Title: Rattus norvegicus MAP/microtubule affinity-regulating kinase 3 (Mark3) [Q8VHF0]

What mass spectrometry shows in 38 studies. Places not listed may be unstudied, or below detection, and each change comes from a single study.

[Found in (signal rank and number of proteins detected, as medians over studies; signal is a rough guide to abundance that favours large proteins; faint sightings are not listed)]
* neurointermediate lobe of pituitary	rank 1500 of 7400 (2 studies, 790 to 2200)
* cortical neurons	rank 1300 of 4700 (1 study)
* INS-1 832/13 cells	rank 1300 of 3200 (1 study)
* trigeminal ganglion	rank 2000 of 4800 (1 study)
* hippocampus	rank 2200 of 5200 (6 studies, 880 to 3300)
* primitive heart tube	rank 2700 of 7100 (1 study)
* INS-1E cells	rank 3200 of 10000 (1 study)
* heart primordium	rank 2800 of 7200 (1 study)
* cardiomyocytes	rank 2000 of 3500 (2 studies, 960 to 3000)
* heart	rank 2500 of 5500 (4 studies, 1600 to 3100)
* brain	rank 2100 of 3600 (4 studies, 1500 to 3500)
* glomerulus	rank 2900 of 6200 (1 study)
* kidney	rank 3200 of 7600 (2 studies, 2500 to 3900)
* lateral septum	rank 2300 of 3800 (1 study)
* kidney tubules	rank 2900 of 5900 (1 study)
* spinal cord	rank 2800 of 5500 (4 studies, 1900 to 3900)
* INS-1 cells	rank 2800 of 5000 (1 study)
* frontal cortex	rank 3200 of 6700 (1 study)
* submandibular gland	rank 2800 of 4700 (1 study)
* atrial cardiomyocytes	rank 2800 of 4400 (1 study)
* R28 cells	rank 2700 of 4200 (1 study)
* medial amygdala	rank 2800 of 4500 (1 study)
* medial prefrontal cortex	rank 3000 of 4500 (1 study)

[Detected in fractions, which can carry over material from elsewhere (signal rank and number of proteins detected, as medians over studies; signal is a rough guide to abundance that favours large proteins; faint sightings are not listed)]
* INS-1E cells, nucleus	rank 1500 of 9300 (1 study)
* L6 myoblasts, membranes	rank 1300 of 6200 (1 study)

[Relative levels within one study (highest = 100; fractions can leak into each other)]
* fractions of INS-1E cells: nucleus 100, cytoplasm 37, whole 25, membranes 23

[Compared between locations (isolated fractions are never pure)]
* synaptic vesicle fraction vs synaptosome fraction — Rattus norvegicus brain — 2.6x higher (n=3)
* nucleus vs total lysate — Rattus norvegicus INS-1E cells — 3.7x higher (n=3)

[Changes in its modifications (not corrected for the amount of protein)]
* S380 phosphorylation (Q8VHF0): DNP vs untreated — differentiated rat L6 myotubes — 1.8x higher (n=4)
* S380 phosphorylation (Q8VHF0): hyperosmotic stress vs untreated — differentiated rat L6 myotubes — 1.7x lower (n=3)
* S383 phosphorylation (Q8VHF0): DNP vs untreated — differentiated rat L6 myotubes — 1.8x higher (n=4)
* S383 phosphorylation (Q8VHF0): aripiprazole vs untreated — differentiated rat L6 myotubes — 1.7x higher (n=4)
* S383 phosphorylation (Q8VHF0): hyperosmotic stress vs untreated — differentiated rat L6 myotubes — 1.7x lower (n=3)
* S400 phosphorylation (Q8VHF0): aripiprazole vs untreated — differentiated rat L6 myotubes — 2.6x lower (n=4)
* S469 phosphorylation (Q8VHF0): hyperosmotic stress vs untreated — differentiated rat L6 myotubes — 1.8x lower (n=3)